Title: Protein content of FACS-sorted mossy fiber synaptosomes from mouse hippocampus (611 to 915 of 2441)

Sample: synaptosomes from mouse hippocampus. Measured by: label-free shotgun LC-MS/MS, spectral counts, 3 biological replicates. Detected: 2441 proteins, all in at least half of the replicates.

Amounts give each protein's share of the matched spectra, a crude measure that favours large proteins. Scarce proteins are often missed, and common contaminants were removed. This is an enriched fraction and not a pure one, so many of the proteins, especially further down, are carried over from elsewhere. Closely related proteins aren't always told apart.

gene,accession,protein_name,amount (%),detected_in
Cplx2,P84086,Complexin-2,0.038,3/3
Farp1,F8VPU2,"FERM, ARHGEF and pleckstrin domain-containing protein 1",0.038,3/3
Ube2o,Q6ZPJ3,(E3-independent) E2 ubiquitin-conjugating enzyme UBE2O,0.038,3/3
Oat,P29758,"Ornithine aminotransferase, mitochondrial",0.038,3/3
Efr3b,Q6ZQ18,Protein EFR3 homolog B,0.038,3/3
Afg3l2,Q8JZQ2,Mitochondrial inner membrane m-AAA protease component AFG3L2,0.038,3/3
Adgrl3,Q80TS3,Adhesion G protein-coupled receptor L3,0.038,3/3
Gja1,P23242,Gap junction alpha-1 protein,0.038,3/3
Mapre1,Q61166,Microtubule-associated protein RP/EB family member 1,0.038,3/3
Prkar2a,P12367,cAMP-dependent protein kinase type II-alpha regulatory subunit,0.038,3/3
Acsf2,Q8VCW8,"Medium-chain acyl-CoA ligase ACSF2, mitochondrial",0.038,3/3
Chchd6,Q91VN4,MICOS complex subunit Mic25,0.038,3/3
Dlg1,Q811D0,Disks large homolog 1,0.037,3/3
Rap2b,P61226,Ras-related protein Rap-2b,0.037,3/3
Camk2d,Q6PHZ2,Calcium/calmodulin-dependent protein kinase type II subunit delta,0.037,3/3
Prickle2,Q80Y24,Prickle-like protein 2,0.037,3/3
Kif5b,Q61768,Kinesin-1 heavy chain,0.037,3/3
Dlgap3,Q6PFD5,Disks large-associated protein 3,0.037,3/3
Cbr1,P48758,Carbonyl reductase [NADPH] 1,0.037,3/3
Syt7,Q9R0N7,Synaptotagmin-7,0.037,3/3
Acaa1a,Q921H8,"3-ketoacyl-CoA thiolase A, peroxisomal",0.037,3/3
Akr1a1,Q9JII6,Aldo-keto reductase family 1 member A1,0.037,3/3
Abr/Bcr,Q5SSL4,Active breakpoint cluster region-related protein,0.037,3/3
Eef1a2,P62631,Elongation factor 1-alpha 2,0.037,3/3
Necap1,Q9CR95,Adaptin ear-binding coat-associated protein 1,0.037,3/3
Marcks,P26645,Myristoylated alanine-rich C-kinase substrate,0.036,3/3
C2cd2l,Q80X80,Phospholipid transfer protein C2CD2L,0.036,3/3
Prep,Q9QUR6,Prolyl endopeptidase,0.036,3/3
Gnas,P63094,Guanine nucleotide-binding protein G(s) subunit alpha isoforms short,0.036,3/3
Rapgef4,Q9EQZ6,Rap guanine nucleotide exchange factor 4,0.036,3/3
Snph,Q80U23,Syntaphilin,0.036,3/3
Cops4,O88544,COP9 signalosome complex subunit 4,0.036,3/3
Rap1a,P62835,Ras-related protein Rap-1A,0.036,3/3
Epn1,Q80VP1,Epsin-1,0.036,3/3
Nceh1,Q8BLF1,Neutral cholesterol ester hydrolase 1,0.036,3/3
Dpp10,Q6NXK7,Inactive dipeptidyl peptidase 10,0.036,3/3
Echs1,Q8BH95,"Enoyl-CoA hydratase, mitochondrial",0.036,3/3
Hbb-b1,P02088,Hemoglobin subunit beta-1,0.035,3/3
Rhoa,Q9QUI0,Transforming protein RhoA,0.035,3/3
Mff,Q6PCP5,Mitochondrial fission factor,0.035,3/3
Pygm,Q9WUB3,"Glycogen phosphorylase, muscle form",0.035,3/3
Pakap,O54931,PALM2-AKAP2 fusion protein,0.035,3/3
Qdpr,Q8BVI4,Dihydropteridine reductase,0.035,3/3
Scamp3,O35609,Secretory carrier-associated membrane protein 3,0.035,3/3
Phyhip,Q8K0S0,Phytanoyl-CoA hydroxylase-interacting protein,0.035,3/3
Arhgap39,P59281,Rho GTPase-activating protein 39,0.035,3/3
Etfdh,Q921G7,"Electron transfer flavoprotein-ubiquinone oxidoreductase, mitochondrial",0.034,3/3
Etfb,Q9DCW4,Electron transfer flavoprotein subunit beta,0.034,3/3
Nrp1,P97333,Neuropilin-1,0.034,3/3
Srgap2,Q91Z67,SLIT-ROBO Rho GTPase-activating protein 2,0.034,3/3
Acadl,P51174,"Long-chain specific acyl-CoA dehydrogenase, mitochondrial",0.034,3/3
Adam23,Q9R1V7,Disintegrin and metalloproteinase domain-containing protein 23,0.034,3/3
Kiaa0513,Q8R0A7,Uncharacterized protein KIAA0513,0.034,3/3
Cttnbp2,B9EJA2,Cortactin-binding protein 2,0.034,3/3
H2bc7/H2bc14/H2bc3/…,P10853,Histone H2B type 1-F/J/L,0.034,3/3
Sod2,P09671,"Superoxide dismutase [Mn], mitochondrial",0.034,3/3
Cyb5r3,Q9DCN2,NADH-cytochrome b5 reductase 3,0.034,3/3
Rimbp2,Q80U40,RIMS-binding protein 2,0.034,3/3
Ajm1,A2AJA9,Apical junction component 1 homolog,0.034,3/3
Rab35,Q6PHN9,Ras-related protein Rab-35,0.034,3/3
Septin2,P42208,Septin-2,0.034,3/3
Grm3,Q9QYS2,Metabotropic glutamate receptor 3,0.034,3/3
Ppp1cb,P62141,Serine/threonine-protein phosphatase PP1-beta catalytic subunit,0.034,3/3
Gna13,P27601,Guanine nucleotide-binding protein subunit alpha-13,0.034,3/3
Rab5a,Q9CQD1,Ras-related protein Rab-5A,0.034,3/3
Ctnnd1,P30999,Catenin delta-1,0.034,3/3
Nckipsd,Q9ESJ4,NCK-interacting protein with SH3 domain,0.034,3/3
Gak,Q99KY4,Cyclin-G-associated kinase,0.033,3/3
Efhd2,Q9D8Y0,EF-hand domain-containing protein D2,0.033,3/3
Dagla,Q6WQJ1,Diacylglycerol lipase-alpha,0.033,3/3
Psmd1,Q3TXS7,26S proteasome non-ATPase regulatory subunit 1,0.033,3/3
Gatd3,Q9D172,"Glutamine amidotransferase-like class 1 domain-containing protein 3, mitochondrial",0.033,3/3
Gpd1l,Q3ULJ0,Glycerol-3-phosphate dehydrogenase 1-like protein,0.033,3/3
Bsg,P18572,Basigin,0.033,3/3
Ggt7,Q99JP7,Glutathione hydrolase 7,0.033,3/3
Ap3m2/Ap3m1,Q8R2R9,AP-3 complex subunit mu-2,0.033,3/3
Wfs1,P56695,Wolframin,0.033,3/3
Tenm4,Q3UHK6,Teneurin-4,0.033,3/3
Tpp2,Q64514,Tripeptidyl-peptidase 2,0.033,3/3
Nbea,Q9EPN1,Neurobeachin,0.033,2/3
Elfn2,Q68FM6,Protein phosphatase 1 regulatory subunit 29,0.033,3/3
Skt,A2AQ25,Sickle tail protein,0.033,3/3
Ipo5,Q8BKC5,Importin-5,0.032,3/3
Trim2,Q9ESN6,Tripartite motif-containing protein 2,0.032,3/3
Cndp2,Q9D1A2,Cytosolic non-specific dipeptidase,0.032,3/3
Slc2a3,P32037,"Solute carrier family 2, facilitated glucose transporter member 3",0.032,3/3
Trim3,Q9R1R2,Tripartite motif-containing protein 3,0.032,3/3
Ndufs8,Q8K3J1,"NADH dehydrogenase [ubiquinone] iron-sulfur protein 8, mitochondrial",0.032,3/3
Adam11,Q9R1V4,Disintegrin and metalloproteinase domain-containing protein 11,0.032,3/3
Sh3gl1,Q62419,Endophilin-A2,0.032,3/3
Sorbs1,Q62417,Sorbin and SH3 domain-containing protein 1,0.032,3/3
Wdr37,Q8CBE3,WD repeat-containing protein 37,0.032,3/3
Cep170,Q6A065,Centrosomal protein of 170 kDa,0.032,3/3
Ubqln2,Q9QZM0,Ubiquilin-2,0.032,3/3
Nf1,Q04690,Neurofibromin,0.032,3/3
Pdxp,P60487,Chronophin,0.032,3/3
Capn5,O08688,Calpain-5,0.031,3/3
Dlgap2,Q8BJ42,Disks large-associated protein 2,0.031,3/3
Myo6,Q64331,Unconventional myosin-VI,0.031,3/3
Rcn2,Q8BP92,Reticulocalbin-2,0.031,3/3
Ndufa12,Q7TMF3,NADH dehydrogenase [ubiquinone] 1 alpha subcomplex subunit 12,0.031,3/3
Agap3,Q8VHH5,"Arf-GAP with GTPase, ANK repeat and PH domain-containing protein 3",0.031,3/3
Trap1,Q9CQN1,"Heat shock protein 75 kDa, mitochondrial",0.031,3/3
Cox5a,P12787,"Cytochrome c oxidase subunit 5A, mitochondrial",0.031,3/3
Stoml2,Q99JB2,"Stomatin-like protein 2, mitochondrial",0.031,3/3
Cd81,P35762,CD81 antigen,0.031,3/3
Gabbr2,Q80T41,Gamma-aminobutyric acid type B receptor subunit 2,0.031,3/3
Pdia6,Q922R8,Protein disulfide-isomerase A6,0.031,3/3
Pcmt1,P23506,Protein-L-isoaspartate(D-aspartate) O-methyltransferase,0.031,3/3
Mark2,Q05512,Serine/threonine-protein kinase MARK2,0.031,3/3
Strn4,P58404,Striatin-4,0.031,3/3
Calb2,Q08331,Calretinin,0.031,3/3
Sccpdh,Q8R127,Saccharopine dehydrogenase-like oxidoreductase,0.031,3/3
Gabra1,P62812,Gamma-aminobutyric acid receptor subunit alpha-1,0.03,3/3
Mapre2,Q8R001,Microtubule-associated protein RP/EB family member 2,0.03,3/3
Dync1li1,Q8R1Q8,Cytoplasmic dynein 1 light intermediate chain 1,0.03,3/3
Vps51,Q3UVL4,Vacuolar protein sorting-associated protein 51 homolog,0.03,3/3
Ptprz1,B9EKR1,Receptor-type tyrosine-protein phosphatase zeta,0.03,3/3
Ubb/Ubc/Rps27a/…,P0CG49,Polyubiquitin-B,0.03,2/3
Mtor,Q9JLN9,Serine/threonine-protein kinase mTOR,0.03,3/3
Sars1,P26638,"Serine--tRNA ligase, cytoplasmic",0.03,3/3
Hba,P01942,Hemoglobin subunit alpha,0.03,3/3
Camk1d,Q8BW96,Calcium/calmodulin-dependent protein kinase type 1D,0.03,3/3
Psma2,P49722,Proteasome subunit alpha type-2,0.03,3/3
Klc2,O88448,Kinesin light chain 2,0.03,3/3
Eps15l1,Q60902,Epidermal growth factor receptor substrate 15-like 1,0.03,3/3
Gk,Q64516,Glycerol kinase,0.03,3/3
Tomm40,Q9QYA2,Mitochondrial import receptor subunit TOM40 homolog,0.03,3/3
Maob,Q8BW75,Amine oxidase [flavin-containing] B,0.029,3/3
Slk,O54988,STE20-like serine/threonine-protein kinase,0.029,3/3
Tom1l2,Q5SRX1,TOM1-like protein 2,0.029,3/3
Rhot1,Q8BG51,Mitochondrial Rho GTPase 1,0.029,3/3
Ddx5,Q61656,Probable ATP-dependent RNA helicase DDX5,0.029,3/3
Mfn2,Q80U63,Mitofusin-2,0.029,3/3
Strn,O55106,Striatin,0.029,3/3
Ppp2r5c,Q60996,Serine/threonine-protein phosphatase 2A 56 kDa regulatory subunit gamma isoform,0.029,3/3
Vcl,Q64727,Vinculin,0.029,3/3
Chl1,P70232,Neural cell adhesion molecule L1-like protein,0.029,3/3
Psma6,Q9QUM9,Proteasome subunit alpha type-6,0.029,3/3
Cadm4,Q8R464,Cell adhesion molecule 4,0.029,3/3
Atp6v0c,P63082,V-type proton ATPase 16 kDa proteolipid subunit c,0.029,2/3
Cacnb1,Q8R3Z5,Voltage-dependent L-type calcium channel subunit beta-1,0.029,3/3
Pcbp1,P60335,Poly(rC)-binding protein 1,0.029,3/3
Aldh4a1,Q8CHT0,"Delta-1-pyrroline-5-carboxylate dehydrogenase, mitochondrial",0.029,3/3
Cltb,Q6IRU5,Clathrin light chain B,0.029,3/3
Dync1i1,O88485,Cytoplasmic dynein 1 intermediate chain 1,0.028,3/3
Ak4,Q9WUR9,"Adenylate kinase 4, mitochondrial",0.028,3/3
Psmc4,P54775,26S proteasome regulatory subunit 6B,0.028,3/3
Hibadh,Q99L13,"3-hydroxyisobutyrate dehydrogenase, mitochondrial",0.028,3/3
Brsk1,Q5RJI5,Serine/threonine-protein kinase BRSK1,0.028,3/3
Gstp1,P19157,Glutathione S-transferase P 1,0.028,3/3
Dynll2,Q9D0M5,"Dynein light chain 2, cytoplasmic",0.028,3/3
Dclk2,Q6PGN3,Serine/threonine-protein kinase DCLK2,0.028,3/3
Snap47,Q8R570,Synaptosomal-associated protein 47,0.028,3/3
Ca2,P00920,Carbonic anhydrase 2,0.028,3/3
Actr1b,Q8R5C5,Beta-centractin,0.028,3/3
Dst,Q91ZU6,Dystonin,0.028,2/3
Chchd3,Q9CRB9,MICOS complex subunit Mic19,0.028,3/3
Cacna1e,Q61290,Voltage-dependent R-type calcium channel subunit alpha-1E,0.028,3/3
Naxd,Q9CZ42,ATP-dependent (S)-NAD(P)H-hydrate dehydratase,0.028,3/3
Hadh,Q61425,"Hydroxyacyl-coenzyme A dehydrogenase, mitochondrial",0.028,3/3
Alg2,Q9DBE8,"Alpha-1,3/1,6-mannosyltransferase ALG2",0.028,3/3
Ndrg3,Q9QYF9,Protein NDRG3,0.028,3/3
Asrgl1,Q8C0M9,Isoaspartyl peptidase/L-asparaginase,0.028,3/3
Ndufa13,Q9ERS2,NADH dehydrogenase [ubiquinone] 1 alpha subcomplex subunit 13,0.028,3/3
Cspg5,Q71M36,Chondroitin sulfate proteoglycan 5,0.028,3/3
Robo2,Q7TPD3,Roundabout homolog 2,0.028,3/3
Dlgap4,B1AZP2,Disks large-associated protein 4,0.028,3/3
Acat2,Q8CAY6,"Acetyl-CoA acetyltransferase, cytosolic",0.028,3/3
Mgst3,Q9CPU4,"Glutathione S-transferase 3, mitochondrial",0.028,3/3
Tecpr1,Q80VP0,Tectonin beta-propeller repeat-containing protein 1,0.028,3/3
Psma4,Q9R1P0,Proteasome subunit alpha type-4,0.028,3/3
Mpc2,Q9D023,Mitochondrial pyruvate carrier 2,0.028,3/3
Ttyh3,Q6P5F7,Protein tweety homolog 3,0.028,3/3
Cse1l,Q9ERK4,Exportin-2,0.028,3/3
Plch2,A2AP18,"1-phosphatidylinositol 4,5-bisphosphate phosphodiesterase eta-2",0.027,3/3
Pals2,Q9JLB0,Protein PALS2,0.027,3/3
Pck2,Q8BH04,"Phosphoenolpyruvate carboxykinase [GTP], mitochondrial",0.027,3/3
Lin7a,Q8JZS0,Protein lin-7 homolog A,0.027,3/3
St13,Q99L47,Hsc70-interacting protein,0.027,3/3
Rab6b,P61294,Ras-related protein Rab-6B,0.027,3/3
Kiaa1549,Q68FD9,UPF0606 protein KIAA1549,0.027,3/3
Cplx1,P63040,Complexin-1,0.027,3/3
Tenm2,Q9WTS5,Teneurin-2,0.027,3/3
Abhd12,Q99LR1,Lysophosphatidylserine lipase ABHD12,0.027,3/3
Sirt2,Q8VDQ8,NAD-dependent protein deacetylase sirtuin-2,0.027,3/3
Sacm1l,Q9EP69,Phosphatidylinositol-3-phosphatase SAC1,0.027,3/3
Cops2,P61202,COP9 signalosome complex subunit 2,0.027,3/3
Prxl2a,Q9CYH2,Peroxiredoxin-like 2A,0.027,3/3
Arhgef7,Q9ES28,Rho guanine nucleotide exchange factor 7,0.027,3/3
Arhgap44,Q5SSM3,Rho GTPase-activating protein 44,0.027,3/3
Smap1,Q91VZ6,Stromal membrane-associated protein 1,0.027,3/3
Tubb2b,Q9CWF2,Tubulin beta-2B chain,0.027,3/3
Cpne4,Q8BLR2,Copine-4,0.027,3/3
Fech,P22315,"Ferrochelatase, mitochondrial",0.027,3/3
Rap1b,Q99JI6,Ras-related protein Rap-1b,0.027,3/3
Sod1,P08228,Superoxide dismutase [Cu-Zn],0.027,3/3
Psmb1,O09061,Proteasome subunit beta type-1,0.027,3/3
Arfgef2,A2A5R2,Brefeldin A-inhibited guanine nucleotide-exchange protein 2,0.027,3/3
Gstm5,P48774,Glutathione S-transferase Mu 5,0.027,3/3
Hycc2,Q8C729,Hyccin 2,0.026,3/3
Synpr,Q8BGN8,Synaptoporin,0.026,3/3
Prrt2,E9PUL5,Proline-rich transmembrane protein 2,0.026,3/3
Gpd1,P13707,"Glycerol-3-phosphate dehydrogenase [NAD(+)], cytoplasmic",0.026,3/3
Prrt1,O35449,Proline-rich transmembrane protein 1,0.026,3/3
Entpd2,O55026,Ectonucleoside triphosphate diphosphohydrolase 2,0.026,3/3
Mthfd1,Q922D8,"C-1-tetrahydrofolate synthase, cytoplasmic",0.026,3/3
Acadm,P45952,"Medium-chain specific acyl-CoA dehydrogenase, mitochondrial",0.026,3/3
Cnrip1,Q5M8N0,CB1 cannabinoid receptor-interacting protein 1,0.026,3/3
Uqcrb,Q9D855,Cytochrome b-c1 complex subunit 7,0.026,3/3
Wasf3,Q8VHI6,Actin-binding protein WASF3,0.026,3/3
Cisd1,Q91WS0,CDGSH iron-sulfur domain-containing protein 1,0.026,3/3
Camsap3,Q80VC9,Calmodulin-regulated spectrin-associated protein 3,0.026,3/3
Bcl2l13,P59017,Bcl-2-like protein 13,0.026,3/3
Tjp1,P39447,Tight junction protein 1,0.026,3/3
Cd47,Q61735,Leukocyte surface antigen CD47,0.026,3/3
Nipsnap1,O55125,Protein NipSnap homolog 1,0.026,3/3
Pcyox1,Q9CQF9,Prenylcysteine oxidase 1,0.026,3/3
Arhgap32,Q811P8,Rho GTPase-activating protein 32,0.026,3/3
Hspe1,Q64433,"10 kDa heat shock protein, mitochondrial",0.026,3/3
Pex5l,Q8C437,PEX5-related protein,0.026,3/3
Brinp1,Q920P3,BMP/retinoic acid-inducible neural-specific protein 1,0.026,3/3
Syn3,Q8JZP2,Synapsin-3,0.026,3/3
Camk2g,Q923T9,Calcium/calmodulin-dependent protein kinase type II subunit gamma,0.026,3/3
Dstn,Q9R0P5,Destrin,0.026,3/3
Anxa5,P48036,Annexin A5,0.025,3/3
Arpc4,P59999,Actin-related protein 2/3 complex subunit 4,0.025,3/3
Bpnt1,Q9Z0S1,"3'(2'),5'-bisphosphate nucleotidase 1",0.025,3/3
Pip4k2b,Q80XI4,Phosphatidylinositol 5-phosphate 4-kinase type-2 beta,0.025,3/3
Phyhipl,Q8BGT8,Phytanoyl-CoA hydroxylase-interacting protein-like,0.025,3/3
Akr1b1,P45376,Aldo-keto reductase family 1 member B1,0.025,3/3
Ablim2,Q8BL65,Actin-binding LIM protein 2,0.025,3/3
Dnaja2,Q9QYJ0,DnaJ homolog subfamily A member 2,0.025,3/3
Purb,O35295,Transcriptional regulator protein Pur-beta,0.025,3/3
Necab2,Q91ZP9,N-terminal EF-hand calcium-binding protein 2,0.025,3/3
Pdk3,Q922H2,"[Pyruvate dehydrogenase (acetyl-transferring)] kinase isozyme 3, mitochondrial",0.025,3/3
Ehd1,Q9WVK4,EH domain-containing protein 1,0.025,3/3
Psmb5,O55234,Proteasome subunit beta type-5,0.025,3/3
Pabpc1,P29341,Polyadenylate-binding protein 1,0.025,3/3
Snx4,Q91YJ2,Sorting nexin-4,0.025,3/3
Atic,Q9CWJ9,Bifunctional purine biosynthesis protein ATIC,0.025,3/3
Cd200,O54901,OX-2 membrane glycoprotein,0.025,3/3
Rras2,P62071,Ras-related protein R-Ras2,0.025,3/3
Esd,Q9R0P3,S-formylglutathione hydrolase,0.025,3/3
Mccc1,Q99MR8,"Methylcrotonoyl-CoA carboxylase subunit alpha, mitochondrial",0.025,3/3
C1qbp,O35658,"Complement component 1 Q subcomponent-binding protein, mitochondrial",0.025,3/3
Eif4a2,P10630,Eukaryotic initiation factor 4A-II,0.025,3/3
Mmut,P16332,"Methylmalonyl-CoA mutase, mitochondrial",0.025,3/3
Fmn2,Q9JL04,Formin-2,0.024,3/3
Xpo1,Q6P5F9,Exportin-1,0.024,3/3
Syt12,Q920N7,Synaptotagmin-12,0.024,3/3
Ndufb9,Q9CQJ8,NADH dehydrogenase [ubiquinone] 1 beta subcomplex subunit 9,0.024,3/3
Anxa7,Q07076,Annexin A7,0.024,3/3
Prdx1,P35700,Peroxiredoxin-1,0.024,3/3
Vat1l,Q80TB8,Synaptic vesicle membrane protein VAT-1 homolog-like,0.024,3/3
Vps45,P97390,Vacuolar protein sorting-associated protein 45,0.024,3/3
Pdia4,P08003,Protein disulfide-isomerase A4,0.024,3/3
Ipo7,Q9EPL8,Importin-7,0.024,3/3
Fyn,P39688,Tyrosine-protein kinase Fyn,0.024,3/3
Rogdi,Q3TDK6,Protein rogdi homolog,0.024,3/3
Vps26b,Q8C0E2,Vacuolar protein sorting-associated protein 26B,0.024,3/3
Gnai3,Q9DC51,Guanine nucleotide-binding protein G(i) subunit alpha-3,0.024,3/3
Rab6a,P35279,Ras-related protein Rab-6A,0.024,3/3
Tbc1d24,Q3UUG6,TBC1 domain family member 24,0.024,3/3
Atp6v1g2,Q9WTT4,V-type proton ATPase subunit G 2,0.024,3/3
Ociad1,Q9CRD0,OCIA domain-containing protein 1,0.024,3/3
Ndufa5,Q9CPP6,NADH dehydrogenase [ubiquinone] 1 alpha subcomplex subunit 5,0.024,3/3
Omg,Q63912,Oligodendrocyte-myelin glycoprotein,0.024,3/3
Tfrc,Q62351,Transferrin receptor protein 1,0.024,3/3
Tnks1bp1,P58871,182 kDa tankyrase-1-binding protein,0.024,3/3
Nefh,P19246,Neurofilament heavy polypeptide,0.024,3/3
Gpc4,P51655,Glypican-4,0.024,3/3
Adcy9,P51830,Adenylate cyclase type 9,0.024,3/3
Nos1,Q9Z0J4,Nitric oxide synthase 1,0.024,3/3
Hspa1b/Hspa1a,P17879,Heat shock 70 kDa protein 1B,0.024,3/3
Nipsnap2,O55126,Protein NipSnap homolog 2,0.024,3/3
H1-2/H1-3,P15864,Histone H1.2,0.024,3/3
Grm2,Q14BI2,Metabotropic glutamate receptor 2,0.024,3/3
Nap1l4,Q78ZA7,Nucleosome assembly protein 1-like 4,0.024,3/3
Erc1,Q99MI1,ELKS/Rab6-interacting/CAST family member 1,0.023,3/3
Vps50,Q8CI71,Syndetin,0.023,3/3
Impa1,O55023,Inositol monophosphatase 1,0.023,3/3
Mtarc2,Q922Q1,Mitochondrial amidoxime reducing component 2,0.023,3/3
Cmpk1,Q9DBP5,UMP-CMP kinase,0.023,3/3
Prps1,Q9D7G0,Ribose-phosphate pyrophosphokinase 1,0.023,3/3
Mpst,Q99J99,3-mercaptopyruvate sulfurtransferase,0.023,3/3
Psat1,Q99K85,Phosphoserine aminotransferase,0.023,3/3
Slc1a4,O35874,Neutral amino acid transporter A,0.023,3/3
Ppa1,Q9D819,Inorganic pyrophosphatase,0.023,3/3
Spr,Q64105,Sepiapterin reductase,0.023,3/3
Olfm1,O88998,Noelin,0.023,3/3
Micu3,Q9CTY5,"Calcium uptake protein 3, mitochondrial",0.023,3/3
Ndufs6,P52503,"NADH dehydrogenase [ubiquinone] iron-sulfur protein 6, mitochondrial",0.023,3/3
Xpnpep1,Q6P1B1,Xaa-Pro aminopeptidase 1,0.023,3/3
Mapk8ip3,Q9ESN9,C-Jun-amino-terminal kinase-interacting protein 3,0.023,3/3
Mapk10,Q61831,Mitogen-activated protein kinase 10,0.023,3/3
Cyb5b,Q9CQX2,Cytochrome b5 type B,0.023,3/3
Nsfl1c,Q9CZ44,NSFL1 cofactor p47,0.023,3/3
Grm7,Q68ED2,Metabotropic glutamate receptor 7,0.023,3/3
Plpp3,Q99JY8,Phospholipid phosphatase 3,0.023,3/3
Inpp4a,Q9EPW0,Inositol polyphosphate-4-phosphatase type I A,0.023,3/3
Rplp0,P14869,Large ribosomal subunit protein uL10,0.023,3/3
Scn2b,Q56A07,Sodium channel regulatory subunit beta-2,0.023,3/3
Ntrk3,Q6VNS1,NT-3 growth factor receptor,0.023,3/3
Pgrmc1,O55022,Membrane-associated progesterone receptor component 1,0.023,3/3